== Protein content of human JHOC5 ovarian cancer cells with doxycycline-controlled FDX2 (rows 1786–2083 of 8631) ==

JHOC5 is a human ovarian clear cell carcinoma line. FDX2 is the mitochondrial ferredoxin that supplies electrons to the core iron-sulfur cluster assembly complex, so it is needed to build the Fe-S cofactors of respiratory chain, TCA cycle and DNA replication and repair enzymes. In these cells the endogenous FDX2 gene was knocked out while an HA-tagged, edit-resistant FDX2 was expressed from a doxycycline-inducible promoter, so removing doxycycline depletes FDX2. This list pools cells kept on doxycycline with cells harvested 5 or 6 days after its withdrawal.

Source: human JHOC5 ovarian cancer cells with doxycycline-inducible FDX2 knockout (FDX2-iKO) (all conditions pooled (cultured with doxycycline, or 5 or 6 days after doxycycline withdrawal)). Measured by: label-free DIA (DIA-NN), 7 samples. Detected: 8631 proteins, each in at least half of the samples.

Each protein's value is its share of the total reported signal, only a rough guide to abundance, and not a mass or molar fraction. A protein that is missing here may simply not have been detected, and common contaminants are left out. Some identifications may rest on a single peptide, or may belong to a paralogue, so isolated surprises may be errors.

PIGS (GPI-anchor transamidase component PIGS) [Q96S52]: 72 ppm; ITCH (E3 ubiquitin-protein ligase Itchy homolog) [Q96J02]: 72 ppm; MPST (3-mercaptopyruvate sulfurtransferase) [P25325]: 71 ppm; NUDT5 (ADP-sugar pyrophosphatase) [Q9UKK9]: 71 ppm; MED13 (Mediator of RNA polymerase II transcription subunit 13) [Q9UHV7]: 71 ppm; THOC5 (THO complex subunit 5) [Q13769]: 71 ppm; PREB (Guanine nucleotide-exchange factor SEC12) [Q9HCU5]: 71 ppm; PLIN3 (Perilipin-3) [O60664]: 71 ppm.
PML (Protein PML) [P29590]: 71 ppm; MMS19 (MMS19 nucleotide excision repair protein homolog) [Q96T76]: 71 ppm; PPFIBP2 (Liprin-beta-2) [Q8ND30]: 71 ppm; IFI35 (Interferon-induced 35 kDa protein) [P80217]: 71 ppm; RRAS2 (Ras-related protein R-Ras2) [P62070]: 71 ppm; UTP20 (Small subunit processome component 20 homolog) [O75691]: 71 ppm; USO1 (General vesicular transport factor p115) [O60763]: 71 ppm; FAHD1 (Oxaloacetate tautomerase FAHD1, mitochondrial) [Q6P587]: 71 ppm.
PHF5A (PHD finger-like domain-containing protein 5A) [Q7RTV0]: 71 ppm; POLR1E (DNA-directed RNA polymerase I subunit RPA49) [Q9GZS1]: 71 ppm; MPRIP (Myosin phosphatase Rho-interacting protein) [Q6WCQ1]: 71 ppm; CRKL (Crk-like protein) [P46109]: 71 ppm; MAP7D1 (MAP7 domain-containing protein 1) [Q3KQU3]: 71 ppm; TFG (Protein TFG) [Q92734]: 71 ppm; DYNLT3 (Dynein light chain Tctex-type 3) [P51808]: 70 ppm; KIF3B (Kinesin-like protein KIF3B) [O15066]: 70 ppm.
FXR2 (RNA-binding protein FXR2) [P51116]: 70 ppm; STXBP2 (Syntaxin-binding protein 2) [Q15833]: 70 ppm; SYNJ2BP (Synaptojanin-2-binding protein) [P57105]: 70 ppm; FAM98B (Protein FAM98B) [Q52LJ0]: 70 ppm; HSDL1 (Inactive hydroxysteroid dehydrogenase-like protein 1) [Q3SXM5]: 70 ppm; ARF5 (ADP-ribosylation factor 5) [P84085]: 70 ppm; PDCD11 (Protein RRP5 homolog) [Q14690]: 70 ppm; SKIC3 (Superkiller complex protein 3) [Q6PGP7]: 70 ppm.
MYCBP (c-Myc-binding protein) [Q99417]: 70 ppm; NOC3L (Nucleolar complex protein 3 homolog) [Q8WTT2]: 70 ppm; NDUFA2 (NADH dehydrogenase [ubiquinone] 1 alpha subcomplex subunit 2) [O43678]: 70 ppm; DCTN2 (Dynactin subunit 2) [Q13561]: 70 ppm; ECPAS (Proteasome adapter and scaffold protein ECM29) [Q5VYK3]: 70 ppm; PAM16 (Mitochondrial import inner membrane translocase subunit TIM16) [Q9Y3D7]: 70 ppm; ALG1 (Chitobiosyldiphosphodolichol beta-mannosyltransferase) [Q9BT22]: 70 ppm; OCLN (Occludin) [Q16625]: 70 ppm.
MTA2 (Metastasis-associated protein MTA2) [O94776]: 70 ppm; IMP4 (U3 small nucleolar ribonucleoprotein protein IMP4) [Q96G21]: 70 ppm; MAP1B (Microtubule-associated protein 1B) [P46821]: 70 ppm; EPS8 (Epidermal growth factor receptor kinase substrate 8) [Q12929]: 70 ppm; FYTTD1 (UAP56-interacting factor) [Q96QD9]: 70 ppm; ABCF2 (ATP-binding cassette sub-family F member 2) [Q9UG63]: 70 ppm; CDKAL1 (Threonylcarbamoyladenosine tRNA methylthiotransferase) [Q5VV42]: 69 ppm; NNT (NAD(P) transhydrogenase, mitochondrial) [Q13423]: 69 ppm.
NOL6 (Nucleolar protein 6) [Q9H6R4]: 69 ppm; NUP54 (Nucleoporin p54) [Q7Z3B4]: 69 ppm; SPRYD4 (SPRY domain-containing protein 4) [Q8WW59]: 69 ppm; ABHD11 (sn-1-specific diacylglycerol lipase ABHD11) [Q8NFV4]: 69 ppm; CPD (Carboxypeptidase D) [O75976]: 69 ppm; GOLM2 (Protein GOLM2) [Q6P4E1]: 69 ppm; SEC23B (Protein transport protein Sec23B) [Q15437]: 69 ppm; EXOSC10 (Exosome complex component 10) [Q01780]: 69 ppm.
MRPL37 (Large ribosomal subunit protein mL37) [Q9BZE1]: 69 ppm; TUBB2A (Tubulin beta-2A chain) [Q13885]: 69 ppm; RAD23A (UV excision repair protein RAD23 homolog A) [P54725]: 69 ppm; EIF2B4 (Translation initiation factor eIF2B subunit delta) [Q9UI10]: 69 ppm; EXOSC2 (Exosome complex component RRP4) [Q13868]: 69 ppm; CAB39 (Calcium-binding protein 39) [Q9Y376]: 69 ppm; CLUH (Clustered mitochondria protein homolog) [O75153]: 69 ppm; LAMC1 (Laminin subunit gamma-1) [P11047]: 69 ppm.
TOMM20 (Mitochondrial import receptor subunit TOM20 homolog) [Q15388]: 69 ppm; KIFBP (KIF-binding protein) [Q96EK5]: 69 ppm; UQCRB (Cytochrome b-c1 complex subunit 7) [P14927]: 69 ppm; SNX1 (Sorting nexin-1) [Q13596]: 69 ppm; CDK2 (Cyclin-dependent kinase 2) [P24941]: 69 ppm; ZNF281 (Zinc finger protein 281) [Q9Y2X9]: 69 ppm; PMPCA (Mitochondrial-processing peptidase subunit alpha) [Q10713]: 68 ppm; BROX (BRO1 domain-containing protein BROX) [Q5VW32]: 68 ppm.
DHRS3 (Short-chain dehydrogenase/reductase 3) [O75911]: 68 ppm; ZNF114 (Zinc finger protein 114) [Q8NC26]: 68 ppm; PAPOLA (Poly(A) polymerase alpha) [P51003]: 68 ppm; SPAG1 (Sperm-associated antigen 1) [Q07617]: 68 ppm; NUP133 (Nuclear pore complex protein Nup133) [Q8WUM0]: 68 ppm; STAM (Signal transducing adapter molecule 1) [Q92783]: 68 ppm; YIF1A (Protein YIF1A) [O95070]: 68 ppm; THOC1 (THO complex subunit 1) [Q96FV9]: 68 ppm.
DDX56 (Probable ATP-dependent RNA helicase DDX56) [Q9NY93]: 68 ppm; RAI14 (Ankycorbin) [Q9P0K7]: 68 ppm; IL1A (Interleukin-1 alpha) [P01583]: 68 ppm; RETSAT (All-trans-retinol 13,14-reductase) [Q6NUM9]: 68 ppm; OGT (UDP-N-acetylglucosamine--peptide N-acetylglucosaminyltransferase 110 kDa subunit) [O15294]: 68 ppm; MARCHF5 (E3 ubiquitin-protein ligase MARCHF5) [Q9NX47]: 68 ppm; PEF1 (Peflin) [Q9UBV8]: 68 ppm; LAS1L (Ribosomal biogenesis protein LAS1L) [Q9Y4W2]: 68 ppm.
NUP88 (Nuclear pore complex protein Nup88) [Q99567]: 68 ppm; YIF1B (Protein YIF1B) [Q5BJH7]: 68 ppm; ABL2 (Tyrosine-protein kinase ABL2) [P42684]: 68 ppm; AFG2B (ATPase family gene 2 protein homolog B) [Q9BVQ7]: 68 ppm; MTCH1 (Mitochondrial carrier homolog 1) [Q9NZJ7]: 68 ppm; DNAJB1 (DnaJ homolog subfamily B member 1) [P25685]: 68 ppm; RPA3 (Replication protein A 14 kDa subunit) [P35244]: 67 ppm; SLC7A1 (High affinity cationic amino acid transporter 1) [P30825]: 67 ppm.
RBM17 (Splicing factor 45) [Q96I25]: 67 ppm; COL4A2 (Collagen alpha-2(IV) chain) [P08572]: 67 ppm; LSM2 (U6 snRNA-associated Sm-like protein LSm2) [Q9Y333]: 67 ppm; MEPCE (7SK snRNA methylphosphate capping enzyme) [Q7L2J0]: 67 ppm; MRPL23 (Large ribosomal subunit protein uL23m) [Q16540]: 67 ppm; WDR43 (WD repeat-containing protein 43) [Q15061]: 67 ppm; UGP2 (UTP--glucose-1-phosphate uridylyltransferase) [Q16851]: 67 ppm; LSS (Lanosterol synthase) [P48449]: 67 ppm.
TP53BP2 (Apoptosis-stimulating of p53 protein 2) [Q13625]: 67 ppm; ABHD12 (Lysophosphatidylserine lipase ABHD12) [Q8N2K0]: 67 ppm; PAIP1 (Polyadenylate-binding protein-interacting protein 1) [Q9H074]: 67 ppm; AP2S1 (AP-2 complex subunit sigma) [P53680]: 67 ppm; RPS27L (Ribosomal protein eS27-like) [Q71UM5]: 67 ppm; CEBPB (CCAAT/enhancer-binding protein beta) [P17676]: 67 ppm; GTPBP2 (GTP-binding protein 2) [Q9BX10]: 67 ppm; ZC3H15 (Zinc finger CCCH domain-containing protein 15) [Q8WU90]: 67 ppm.
UMPS (Uridine 5'-monophosphate synthase) [P11172]: 67 ppm; CASP8 (Caspase-8) [Q14790]: 67 ppm; ME1 (NADP-dependent malic enzyme) [P48163]: 66 ppm; TRIOBP (TRIO and F-actin-binding protein) [Q9H2D6]: 66 ppm; ECHDC1 (Ethylmalonyl-CoA decarboxylase) [Q9NTX5]: 66 ppm; DYNC1LI1 (Cytoplasmic dynein 1 light intermediate chain 1) [Q9Y6G9]: 66 ppm; UTP18 (U3 small nucleolar RNA-associated protein 18 homolog) [Q9Y5J1]: 66 ppm; AP1B1 (AP-1 complex subunit beta-1) [Q10567]: 66 ppm.
UTP4 (U3 small nucleolar RNA-associated protein 4 homolog) [Q969X6]: 66 ppm; NIPAL4 (Magnesium transporter NIPA4) [Q0D2K0]: 66 ppm; WDR3 (WD repeat-containing protein 3) [Q9UNX4]: 66 ppm; CHMP4A (Charged multivesicular body protein 4a) [Q9BY43]: 66 ppm; NDUFA13 (NADH dehydrogenase [ubiquinone] 1 alpha subcomplex subunit 13) [Q9P0J0]: 66 ppm; BYSL (Bystin) [Q13895]: 66 ppm; SNAP23 (Synaptosomal-associated protein 23) [O00161]: 66 ppm; POLDIP3 (Polymerase delta-interacting protein 3) [Q9BY77]: 66 ppm.
POLR1C (DNA-directed RNA polymerases I and III subunit RPAC1) [O15160]: 66 ppm; NXF1 (Nuclear RNA export factor 1) [Q9UBU9]: 66 ppm; POLR1D (DNA-directed RNA polymerases I and III subunit RPAC2) [P0DPB6]: 66 ppm; RABIF (Guanine nucleotide exchange factor MSS4) [P47224]: 66 ppm; HEATR3 (HEAT repeat-containing protein 3) [Q7Z4Q2]: 66 ppm; DCDC2 (Doublecortin domain-containing protein 2) [Q9UHG0]: 66 ppm; CLTB (Clathrin light chain B) [P09497]: 66 ppm; STOM (Stomatin) [P27105]: 65 ppm.
RFC2 (Replication factor C subunit 2) [P35250]: 65 ppm; PDE6D (Retinal rod rhodopsin-sensitive cGMP 3',5'-cyclic phosphodiesterase subunit delta) [O43924]: 65 ppm; KNTC1 (Kinetochore-associated protein 1) [P50748]: 65 ppm; UBQLN1 (Ubiquilin-1) [Q9UMX0]: 65 ppm; IWS1 (Protein IWS1 homolog) [Q96ST2]: 65 ppm; PTPA (Serine/threonine-protein phosphatase 2A activator) [Q15257]: 65 ppm; ARL1 (ADP-ribosylation factor-like protein 1) [P40616]: 65 ppm; PIP4K2C (Phosphatidylinositol 5-phosphate 4-kinase type-2 gamma) [Q8TBX8]: 65 ppm.
ARFGAP1 (ADP-ribosylation factor GTPase-activating protein 1) [Q8N6T3]: 65 ppm; UBE2E2 (Ubiquitin-conjugating enzyme E2 E2) [Q96LR5]: 65 ppm; CARHSP1 (Calcium-regulated heat-stable protein 1) [Q9Y2V2]: 65 ppm; DNMT1 (DNA (cytosine-5)-methyltransferase 1) [P26358]: 65 ppm; SAR1B (Small COPII coat GTPase SAR1B) [Q9Y6B6]: 65 ppm; LRRFIP1 (Leucine-rich repeat flightless-interacting protein 1) [Q32MZ4]: 65 ppm; NID2 (Nidogen-2) [Q14112]: 65 ppm; FTSJ3 (pre-rRNA 2'-O-ribose RNA methyltransferase FTSJ3) [Q8IY81]: 65 ppm.
DAXX (Death domain-associated protein 6) [Q9UER7]: 65 ppm; ZNF638 (Zinc finger protein 638) [Q14966]: 65 ppm; NAE1 (NEDD8-activating enzyme E1 regulatory subunit) [Q13564]: 65 ppm; EMC4 (ER membrane protein complex subunit 4) [Q5J8M3]: 65 ppm; PRPF3 (U4/U6 small nuclear ribonucleoprotein Prp3) [O43395]: 65 ppm; CUL4B (Cullin-4B) [Q13620]: 65 ppm; RPL19 (Large ribosomal subunit protein eL19) [P84098]: 65 ppm; LAMB1 (Laminin subunit beta-1) [P07942]: 65 ppm.
SURF1 (Surfeit locus protein 1) [Q15526]: 65 ppm; DNAJC8 (DnaJ homolog subfamily C member 8) [O75937]: 65 ppm; GNL3 (Guanine nucleotide-binding protein-like 3) [Q9BVP2]: 65 ppm; CLTCL1 (Clathrin heavy chain 2) [P53675]: 65 ppm; MRPS30 (Large ribosomal subunit protein mL65) [Q9NP92]: 65 ppm; COMMD8 (COMM domain-containing protein 8) [Q9NX08]: 64 ppm; RPL37A (Large ribosomal subunit protein eL43) [P61513]: 64 ppm; EIF2A (Eukaryotic translation initiation factor 2A) [Q9BY44]: 64 ppm.
CAP2 (Adenylyl cyclase-associated protein 2) [P40123]: 64 ppm; TTC1 (Tetratricopeptide repeat protein 1) [Q99614]: 64 ppm; PAF1 (RNA polymerase II-associated factor 1 homolog) [Q8N7H5]: 64 ppm; SGPP1 (Sphingosine-1-phosphate phosphatase 1) [Q9BX95]: 64 ppm; CLINT1 (Clathrin interactor 1) [Q14677]: 64 ppm; P3H1 (Prolyl 3-hydroxylase 1) [Q32P28]: 64 ppm; LZTFL1 (Leucine zipper transcription factor-like protein 1) [Q9NQ48]: 64 ppm; CYCS (Cytochrome c) [P99999]: 64 ppm.
HUWE1 (E3 ubiquitin-protein ligase HUWE1) [Q7Z6Z7]: 64 ppm; CHP1 (Calcineurin B homologous protein 1) [Q99653]: 64 ppm; TMTC3 (Protein O-mannosyl-transferase TMTC3) [Q6ZXV5]: 64 ppm; DNAJC7 (DnaJ homolog subfamily C member 7) [Q99615]: 64 ppm; SEC11C (Signal peptidase complex catalytic subunit SEC11C) [Q9BY50]: 64 ppm; PPP1R12A (Protein phosphatase 1 regulatory subunit 12A) [O14974]: 64 ppm; TMEM41A (Transmembrane protein 41A) [Q96HV5]: 64 ppm; TP53I3 (Quinone oxidoreductase PIG3) [Q53FA7]: 64 ppm.
PSPC1 (Paraspeckle component 1) [Q8WXF1]: 64 ppm; SMU1 (WD40 repeat-containing protein SMU1) [Q2TAY7]: 64 ppm; ITSN2 (Intersectin-2) [Q9NZM3]: 64 ppm; DDB2 (DNA damage-binding protein 2) [Q92466]: 64 ppm; PPP2R5D (Serine/threonine-protein phosphatase 2A 56 kDa regulatory subunit delta isoform) [Q14738]: 64 ppm; LACTB (Serine beta-lactamase-like protein LACTB, mitochondrial) [P83111]: 64 ppm; OAS3 (2'-5'-oligoadenylate synthase 3) [Q9Y6K5]: 64 ppm; SRSF5 (Serine/arginine-rich splicing factor 5) [Q13243]: 63 ppm.
FASTKD2 (FAST kinase domain-containing protein 2, mitochondrial) [Q9NYY8]: 63 ppm; AKR7A2 (Aflatoxin B1 aldehyde reductase member 2) [O43488]: 63 ppm; SPTLC1 (Serine palmitoyltransferase 1) [O15269]: 63 ppm; RASAL2 (Ras GTPase-activating protein nGAP) [Q9UJF2]: 63 ppm; RAP2B (Ras-related protein Rap-2b) [P61225]: 63 ppm; PRPF4 (U4/U6 small nuclear ribonucleoprotein Prp4) [O43172]: 63 ppm; PRKAR2A (cAMP-dependent protein kinase type II-alpha regulatory subunit) [P13861]: 63 ppm; PPP1R7 (Protein phosphatase 1 regulatory subunit 7) [Q15435]: 63 ppm.
BPNT1 (3'(2'),5'-bisphosphate nucleotidase 1) [O95861]: 63 ppm; PICALM (Phosphatidylinositol-binding clathrin assembly protein) [Q13492]: 63 ppm; TPM4 (Tropomyosin alpha-4 chain) [P67936]: 63 ppm; RHOT2 (Mitochondrial Rho GTPase 2) [Q8IXI1]: 63 ppm; KCT2 (Keratinocyte-associated transmembrane protein 2) [Q8NC54]: 63 ppm; STX4 (Syntaxin-4) [Q12846]: 63 ppm; EPHB2 (Ephrin type-B receptor 2) [P29323]: 63 ppm; SCAF8 (SR-related and CTD-associated factor 8) [Q9UPN6]: 63 ppm.
UQCC1 (Ubiquinol-cytochrome c reductase complex assembly factor 1) [Q9NVA1]: 63 ppm; TMED4 (Transmembrane emp24 domain-containing protein 4) [Q7Z7H5]: 63 ppm; PNO1 (RNA-binding protein PNO1) [Q9NRX1]: 63 ppm; PTPRF (Receptor-type tyrosine-protein phosphatase F) [P10586]: 63 ppm; CHERP (Calcium homeostasis endoplasmic reticulum protein) [Q8IWX8]: 63 ppm; TBC1D2 (TBC1 domain family member 2A) [Q9BYX2]: 63 ppm; JTB (Protein JTB) [O76095]: 62 ppm; RAB29 (Ras-related protein Rab-7L1) [O14966]: 62 ppm.
FARSA (Phenylalanine--tRNA ligase alpha subunit) [Q9Y285]: 62 ppm; COX7A2L (Cytochrome c oxidase subunit 7A2-like, mitochondrial) [O14548]: 62 ppm; CHLSN (Protein cholesin) [Q9BRJ6]: 62 ppm; GSPT1 (Eukaryotic peptide chain release factor GTP-binding subunit ERF3A) [P15170]: 62 ppm; TMEM11 (Transmembrane protein 11, mitochondrial) [P17152]: 62 ppm; KIF26B (Kinesin-like protein KIF26B) [Q2KJY2]: 62 ppm; MICALL1 (MICAL-like protein 1) [Q8N3F8]: 62 ppm; CLPTM1L (Lipid scramblase CLPTM1L) [Q96KA5]: 62 ppm.
MAP7D3 (MAP7 domain-containing protein 3) [Q8IWC1]: 62 ppm; USP24 (Ubiquitin carboxyl-terminal hydrolase 24) [Q9UPU5]: 62 ppm; KIFC1 (Kinesin-like protein KIFC1) [Q9BW19]: 62 ppm; PITPNA (Phosphatidylinositol transfer protein alpha isoform) [Q00169]: 62 ppm; RECQL5 (ATP-dependent DNA helicase Q5) [O94762]: 62 ppm; SLC7A11 (Cystine/glutamate transporter) [Q9UPY5]: 62 ppm; TASOR (Protein TASOR) [Q9UK61]: 62 ppm; MAPK14 (Mitogen-activated protein kinase 14) [Q16539]: 62 ppm.
NDUFS1 (NADH-ubiquinone oxidoreductase 75 kDa subunit, mitochondrial) [P28331]: 62 ppm; DIAPH1 (Protein diaphanous homolog 1) [O60610]: 62 ppm; MRPS15 (Small ribosomal subunit protein uS15m) [P82914]: 62 ppm; WDR33 (pre-mRNA 3' end processing protein WDR33) [Q9C0J8]: 62 ppm; PSMD9 (26S proteasome non-ATPase regulatory subunit 9) [O00233]: 62 ppm; SMARCC2 (SWI/SNF complex subunit SMARCC2) [Q8TAQ2]: 62 ppm; MORF4L2 (Mortality factor 4-like protein 2) [Q15014]: 62 ppm; COMMD9 (COMM domain-containing protein 9) [Q9P000]: 62 ppm.
LOXL2 (Lysyl oxidase homolog 2) [Q9Y4K0]: 62 ppm; MRPL58 (Large ribosomal subunit protein mL62) [Q14197]: 62 ppm; AGPAT2 (1-acyl-sn-glycerol-3-phosphate acyltransferase beta) [O15120]: 62 ppm; PSEN2 (Presenilin-2) [P49810]: 62 ppm; BCAS2 (Pre-mRNA-splicing factor SPF27) [O75934]: 62 ppm; PPP1CC (Serine/threonine-protein phosphatase PP1-gamma catalytic subunit) [P36873]: 61 ppm; GCA (Grancalcin) [P28676]: 61 ppm; FAH (Fumarylacetoacetase) [P16930]: 61 ppm.
DDX52 (Probable ATP-dependent RNA helicase DDX52) [Q9Y2R4]: 61 ppm; PSMD5 (26S proteasome non-ATPase regulatory subunit 5) [Q16401]: 61 ppm; FERMT2 (Fermitin family homolog 2) [Q96AC1]: 61 ppm; PCK2 (Phosphoenolpyruvate carboxykinase [GTP], mitochondrial) [Q16822]: 61 ppm; MCAT (Malonyl-CoA-acyl carrier protein transacylase, mitochondrial) [Q8IVS2]: 61 ppm; NSD2 (Histone-lysine N-methyltransferase NSD2) [O96028]: 61 ppm; SCRIB (Protein scribble homolog) [Q14160]: 61 ppm; WDR26 (WD repeat-containing protein 26) [Q9H7D7]: 61 ppm.
PBK (Lymphokine-activated killer T-cell-originated protein kinase) [Q96KB5]: 61 ppm; SMPD4 (Sphingomyelin phosphodiesterase 4) [Q9NXE4]: 61 ppm; NMI (N-myc-interactor) [Q13287]: 61 ppm; MRPS6 (Small ribosomal subunit protein bS6m) [P82932]: 61 ppm; TMEM214 (Transmembrane protein 214) [Q6NUQ4]: 61 ppm; IGBP1 (Immunoglobulin-binding protein 1) [P78318]: 61 ppm; MRPS18B (Small ribosomal subunit protein mS40) [Q9Y676]: 61 ppm; PDXDC1 (Pyridoxal-dependent decarboxylase domain-containing protein 1) [Q6P996]: 61 ppm.
NUP153 (Nuclear pore complex protein Nup153) [P49790]: 61 ppm; PAFAH1B2 (Platelet-activating factor acetylhydrolase IB subunit alpha2) [P68402]: 61 ppm; PLEKHA5 (Pleckstrin homology domain-containing family A member 5) [Q9HAU0]: 61 ppm; GPAT3 (Glycerol-3-phosphate acyltransferase 3) [Q53EU6]: 61 ppm; PPP1R8 (Nuclear inhibitor of protein phosphatase 1) [Q12972]: 61 ppm; PSMG1 (Proteasome assembly chaperone 1) [O95456]: 61 ppm; WDR11 (WD repeat-containing protein 11) [Q9BZH6]: 60 ppm; TMEM65 (Transmembrane protein 65) [Q6PI78]: 60 ppm.
SYMPK (Symplekin) [Q92797]: 60 ppm; TIPRL (TIP41-like protein) [O75663]: 60 ppm; RBM28 (RNA-binding protein 28) [Q9NW13]: 60 ppm; MRPS27 (Small ribosomal subunit protein mS27) [Q92552]: 60 ppm; FAM50A (Protein FAM50A) [Q14320]: 60 ppm; COL18A1 (Collagen alpha-1(XVIII) chain) [P39060]: 60 ppm; FHOD3 (FH1/FH2 domain-containing protein 3) [Q2V2M9]: 60 ppm; L2HGDH (L-2-hydroxyglutarate dehydrogenase, mitochondrial) [Q9H9P8]: 60 ppm.
DNAJC10 (DnaJ homolog subfamily C member 10) [Q8IXB1]: 60 ppm; UBL5 (Ubiquitin-like protein 5) [Q9BZL1]: 60 ppm; WBP2 (WW domain-binding protein 2) [Q969T9]: 60 ppm; PAPSS1 (Bifunctional 3'-phosphoadenosine 5'-phosphosulfate synthase 1) [O43252]: 60 ppm; ZSCAN26 (Zinc finger and SCAN domain-containing protein 26) [Q16670]: 60 ppm; MRPL24 (Large ribosomal subunit protein uL24m) [Q96A35]: 60 ppm; AFG3L2 (Mitochondrial inner membrane m-AAA protease component AFG3L2) [Q9Y4W6]: 60 ppm; PRRC2A (Protein PRRC2A) [P48634]: 60 ppm.
HERC4 (Probable E3 ubiquitin-protein ligase HERC4) [Q5GLZ8]: 60 ppm; XPNPEP1 (Xaa-Pro aminopeptidase 1) [Q9NQW7]: 60 ppm; CCDC6 (Coiled-coil domain-containing protein 6) [Q16204]: 60 ppm; SNX6 (Sorting nexin-6) [Q9UNH7]: 60 ppm; EIF2B5 (Translation initiation factor eIF2B subunit epsilon) [Q13144]: 60 ppm; CSRP2 (Cysteine and glycine-rich protein 2) [Q16527]: 59 ppm; DCPS (m7GpppX diphosphatase) [Q96C86]: 59 ppm; NAA38 (N-alpha-acetyltransferase 38, NatC auxiliary subunit) [Q9BRA0]: 59 ppm.
CDC42EP1 (Cdc42 effector protein 1) [Q00587]: 59 ppm; NDUFS8 (NADH dehydrogenase [ubiquinone] iron-sulfur protein 8, mitochondrial) [O00217]: 59 ppm.